# Oryza sativa LOC_Os03g01150 – Os03g0101100 protein

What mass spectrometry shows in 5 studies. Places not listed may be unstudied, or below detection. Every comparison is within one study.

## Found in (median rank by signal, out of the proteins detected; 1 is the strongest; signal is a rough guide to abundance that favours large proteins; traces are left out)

seedling [rank 1000 of 4200 (1 study)]
anther [rank 970 of 2000 (1 study)]
leaf [rank 4300 of 6200 (3 studies, 1700 to 4700)]